**Equus caballus YBX1 – Y-box-binding protein 1**

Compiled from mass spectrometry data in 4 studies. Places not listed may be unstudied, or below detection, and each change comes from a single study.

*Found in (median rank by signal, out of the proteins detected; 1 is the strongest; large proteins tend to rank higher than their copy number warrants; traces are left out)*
myofibroblasts  no. 150 of 3200 (1 study)
articular cartilage  no. 960 of 3000 (1 study)
superficial digital flexor tendon  no. 1400 of 4600 (1 study)
deep digital flexor tendon  no. 1300 of 3900 (1 study)
common digital extensor tendon  no. 1400 of 3800 (1 study)
endometrium  no. 1300 of 2000 (1 study)